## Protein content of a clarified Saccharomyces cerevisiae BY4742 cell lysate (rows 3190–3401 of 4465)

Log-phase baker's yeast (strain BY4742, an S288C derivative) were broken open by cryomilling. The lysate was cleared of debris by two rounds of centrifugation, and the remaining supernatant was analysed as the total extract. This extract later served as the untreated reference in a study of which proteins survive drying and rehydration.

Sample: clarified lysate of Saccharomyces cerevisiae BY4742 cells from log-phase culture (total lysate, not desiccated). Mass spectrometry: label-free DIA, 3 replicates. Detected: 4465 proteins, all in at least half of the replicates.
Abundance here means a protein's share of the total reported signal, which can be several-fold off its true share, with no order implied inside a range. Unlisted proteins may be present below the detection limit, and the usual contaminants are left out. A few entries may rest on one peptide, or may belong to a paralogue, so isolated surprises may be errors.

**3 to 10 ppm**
Gene	Name
ADR1	Regulatory protein ADR1
AFT1	Iron-regulated transcriptional activator AFT1
AGP1	General amino acid permease AGP1
AIM18	Altered inheritance of mitochondria protein 18, mitochondrial
ALG1	Chitobiosyldiphosphodolichol beta-mannosyltransferase
ALG6	Dolichyl pyrophosphate Man9GlcNAc2 alpha-1,3-glucosyltransferase
ALG8	Dolichyl pyrophosphate Glc1Man9GlcNAc2 alpha-1,3-glucosyltransferase
ALK1	Serine/threonine-protein kinase Haspin homolog ALK1
ANR2	Uncharacterized protein ANR2
ARA2	D-arabinose 1-dehydrogenase
ARL3	ADP-ribosylation factor-like protein 3
ARP1	Centractin
ARP6	Actin-like protein ARP6
ASE1	Anaphase spindle elongation protein
ATG2	Autophagy-related protein 2
ATG22	Autophagy-related protein 22
ATG4	Cysteine protease ATG4
ATP20	ATP synthase subunit g, mitochondrial
ATS1	Protein KTI13
AVT6	Vacuolar amino acid transporter 6
BAP3	Valine amino-acid permease
BEM4	GTPase-GDP dissociation stimulator BEM4
BUD31	Pre-mRNA-splicing factor BUD31
CAF120	CCR4-NOT transcriptional complex subunit CAF120
CAF130	Protein CAF130
CBP2	Cytochrome B pre-mRNA-processing protein 2
CDC15	Cell division control protein 15
CDC27	Anaphase-promoting complex subunit CDC27
CDC50	Phospholipid-transporting ATPase accessory subunit CDC50
CIN1	Chromosome instability protein 1
CLB3	G2/mitotic-specific cyclin-3
CLF1	Pre-mRNA-splicing factor CLF1
CNE1	Calnexin homolog
CRT10	Protein CRT10
CTF18	Chromosome transmission fidelity protein 18
CUE1	Coupling of ubiquitin conjugation to ER degradation protein 1
DFG5	Mannan endo-1,6-alpha-mannosidase DFG5
DFM1	DER1-like family member protein 1
DIF1	Damage-regulated import facilitator 1
EAR1	Protein EAR1
ECM30	Protein ECM30
ECM38	Glutathione hydrolase proenzyme
ECM4	Glutathione S-transferase omega-like 2
ELC1	Elongin-C
ELG1	Telomere length regulation protein ELG1
EMC3	ER membrane protein complex subunit 3
EPL1	Enhancer of polycomb-like protein 1
EPT1	Choline/ethanolaminephosphotransferase 1
ERD2	ER lumen protein-retaining receptor
ERG25	C-4 methylsterol oxidase ERG25
ERG28	Ergosterol biosynthetic protein 28
ESL2	EST/SMG-like protein 2
FDO1	Protein FDO1
FET3	Iron transport multicopper oxidase FET3
FIS1	Mitochondrial fission 1 protein
FMT1	Methionyl-tRNA formyltransferase, mitochondrial
FTH1	Iron transporter FTH1
FYV4	Small ribosomal subunit protein mS41
GIC2	GTPase-interacting component 2
GID7	GID complex subunit 7
GMH1	Protein GMH1
GPI8	GPI-anchor transamidase
GTS1	Protein GTS1
GUP1	Membrane-bound O-acyltransferase GUP1
GYP7	GTPase-activating protein GYP7
HAP2	Transcriptional activator HAP2
HEM14	Protoporphyrinogen oxidase
HFI1	SAGA complex subunit HFI1
HIR2	Protein HIR2
HOT1	High-osmolarity-induced transcription protein 1
HXT4	Low-affinity glucose transporter HXT4
IBD2	Protein IBD2
IFM1	Translation initiation factor IF-2, mitochondrial
IMG1	Large ribosomal subunit protein bL19m
IML1	Vacuolar membrane-associated protein IML1
INP51	Phosphatidylinositol 4,5-bisphosphate 5-phosphatase INP51
IPT1	Inositolphosphotransferase 1
IRC21	Increased recombination centers protein 21
IZH2	ADIPOR-like receptor IZH2
JAC1	J-type co-chaperone JAC1, mitochondrial
JLP2	Protein JLP2
KAR4	Karyogamy protein KAR4
KCC4	Probable serine/threonine-protein kinase KCC4
KIP2	Kinesin-like protein KIP2
KOG1	Target of rapamycin complex 1 subunit KOG1
KXD1	Biogenesis of lysosome-related organelles complex 1 subunit KXD1
LAM6	Membrane-anchored lipid-binding protein LAM6
LEU3	Regulatory protein LEU3
LOA1	Lysophosphatidic acid:oleoyl-CoA acyltransferase 1
LUC7	Protein LUC7
LYP1	Lysine-specific permease
LYS5	L-aminoadipate-semialdehyde dehydrogenase-phosphopantetheinyl transferase
MAG1	DNA-3-methyladenine glycosylase
MDJ1	DnaJ homolog 1, mitochondrial
MDM30	Mitochondrial distribution and morphology protein 30
MEF2	Ribosome-releasing factor 2, mitochondrial
MFB1	Mitochondrial F-box protein MFB1
MHF1	Inner kinetochore subunit MHF1
MID2	Cell wall integrity sensor MID2
MKC7	Aspartic proteinase MKC7
MRPL32	Large ribosomal subunit protein bL32m
MSC3	Meiotic sister-chromatid recombination protein 3
MSE1	Glutamate--tRNA ligase, mitochondrial
MSM1	Methionine--tRNA ligase, mitochondrial
MSW1	Tryptophan--tRNA ligase, mitochondrial
MTF2	Mitochondrial translation factor 2
MTQ2	eRF1 methyltransferase catalytic subunit MTQ2
MTW1	Kinetochore-associated protein MTW1
NAM2	Leucine--tRNA ligase, mitochondrial
NAM8	Protein NAM8
NMD4	Nonsense-mediated decay protein 4
NNR1	NAD(P)H-hydrate epimerase
NSE3	Non-structural maintenance of chromosome element 3
NUP170	Nucleoporin NUP170
NUS1	Dehydrodolichyl diphosphate synthase complex subunit NUS1
OKP1	Inner kinetochore subunit OKP1
OST2	Dolichyl-diphosphooligosaccharide--protein glycosyltransferase subunit OST2
OST3	Dolichyl-diphosphooligosaccharide--protein glycosyltransferase subunit 3
PAI3	Protease A inhibitor 3
PAM18	Mitochondrial import inner membrane translocase subunit TIM14
PDS1	Securin
PEX11	Peroxisomal membrane protein PMP27
PEX2	Peroxisomal biogenesis factor 2
POP4	RNases MRP/P 32.9 kDa subunit
POP7	Ribonucleases P/MRP protein subunit POP7
PRP31	Pre-mRNA-processing factor 31
PSF1	DNA replication complex GINS protein PSF1
RAD10	DNA repair protein RAD10
RAD18	Postreplication repair E3 ubiquitin-protein ligase RAD18
RAD33	DNA repair protein RAD33
RAD57	DNA repair protein RAD57
RCR2	Protein RCR2
RER2	Dehydrodolichyl diphosphate synthase complex subunit RER2
REX3	RNA exonuclease 3
RFT1	Man(5)GlcNAc(2)-PP-dolichol translocation protein RFT1
RFX1	RFX-like DNA-binding protein RFX1
RGD3	Rho-GTPase-activating protein RGD3
RGL1	RHO1 GEF localizing protein 1
RKM5	Ribosomal lysine N-methyltransferase 5
RLF2	Chromatin assembly factor 1 subunit A
ROG3	Protein ROG3
RPC31	DNA-directed RNA polymerase III subunit RPC7
RRN3	RNA polymerase I-specific transcription initiation factor RRN3
RSC30	Chromatin structure-remodeling complex protein RSC30
RSF2	Respiration factor 2
RTC1	Restriction of telomere capping protein 1
RTC4	Restriction of telomere capping protein 4
SAT4	Serine/threonine-protein kinase HAL4/SAT4
SCM3	Protein SCM3
SDH5	Succinate dehydrogenase assembly factor 2, mitochondrial
SFP1	Transcription factor SFP1
SHE1	Mitotic spindle-associated protein SHE1
SHO1	High osmolarity signaling protein SHO1
SLD5	DNA replication complex GINS protein SLD5
SLM2	Phosphatidylinositol 4,5-bisphosphate-binding protein SLM2
SMC4	Structural maintenance of chromosomes protein 4
SNA2	Protein SNA2
SNT309	Pre-mRNA-splicing factor SNT309
SNU66	66 kDa U4/U6.U5 small nuclear ribonucleoprotein component
SPC1	Signal peptidase complex subunit 1
SPP381	Pre-mRNA-splicing factor SPP381
SPT14	Phosphatidylinositol N-acetylglucosaminyltransferase GPI3 subunit
SRB7	Mediator of RNA polymerase II transcription subunit 21
SRP102	Signal recognition particle receptor subunit beta
SRS2	ATP-dependent DNA helicase SRS2
SRY1	L-threo-3-hydroxyaspartate ammonia-lyase
SSH4	Protein SSH4
STE18	Guanine nucleotide-binding protein subunit gamma
STP3	Zinc finger protein STP3
SWC7	SWR1-complex protein 7
SYN8	Syntaxin-8
TAF11	Transcription initiation factor TFIID subunit 11
TEM1	Protein TEM1
TFB4	General transcription and DNA repair factor IIH subunit TFB4
THI4	Thiamine thiazole synthase
TIM11	ATP synthase subunit e, mitochondrial
TIM12	Mitochondrial import inner membrane translocase subunit TIM12
TIM23	Mitochondrial import inner membrane translocase subunit TIM23
TOF2	Topoisomerase 1-associated factor 2
TOS7	Uncharacterized membrane protein TOS7
TPO5	Polyamine transporter TPO5
TRF5	Poly(A) RNA polymerase protein 1
TSA2	Peroxiredoxin TSA2
UBC12	NEDD8-conjugating enzyme UBC12
UBP5	Ubiquitin carboxyl-terminal hydrolase 5
UBR2	E3 ubiquitin-protein ligase UBR2
VID22	Vacuolar import and degradation protein 22
VNX1	Low affinity vacuolar monovalent cation/H(+) antiporter
VPS3	Vacuolar protein sorting-associated protein 3
VSB1	Vacuolar basic amino acid transporter VSB1
YAP1801	Clathrin coat assembly protein AP180A
YBR126W-A	Uncharacterized protein YBR126W-A
YBR225W	Uncharacterized protein YBR225W
YCL042W	Putative uncharacterized protein YCL042W
YDR109C	D-ribulokinase YDR109C
YDR115W	Large ribosomal subunit protein bL34m
YDR262W	FAS1 domain-containing protein YDR262W
YDR461C-A	Uncharacterized protein YDR461C-A
YGR026W	Uncharacterized membrane protein YGR026W
YHL018W	Putative pterin-4-alpha-carbinolamine dehydratase
YIF1	Protein transport protein YIF1
YIH1	Protein IMPACT homolog
YIM1	Protein YIM1
YJR098C	Uncharacterized protein YJR098C
YKL023W	Uncharacterized protein YKL023W
YKR078W	Uncharacterized protein YKR078W
YOL107W	Transmembrane protein 115 homolog
YOR020W-A	Uncharacterized protein YOR020W-A
YOR296W	Uncharacterized protein YOR296W
YOS9	Protein OS-9 homolog
YVC1	Calcium channel YVC1
ZDS2	Protein ZDS2